**ENPP6, Choline-specific glycerophosphodiester phosphodiesterase, Gallus gallus [F1NUU6]**

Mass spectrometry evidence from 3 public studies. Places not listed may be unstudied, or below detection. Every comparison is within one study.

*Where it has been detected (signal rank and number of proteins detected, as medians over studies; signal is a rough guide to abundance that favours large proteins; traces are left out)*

• bursa of Fabricius (Gallus gallus with Reticuloendotheliosis virus) [rank 2700 of 5600 (1 study)]

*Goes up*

• day 15 vs day 1 of chondrogenic culture, in chondrogenic micromass cultures from chicken embryonic limb bud chondroprogenitor cells: 8.7× (n=3)
• day 6 vs day 1 of chondrogenic culture, in chondrogenic micromass cultures from chicken embryonic limb bud chondroprogenitor cells: 9.5× (n=3)

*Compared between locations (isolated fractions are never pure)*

• migrasomes (trypsin) vs cell body, in Gallus gallus embryo cells: 1.5× higher (n=2)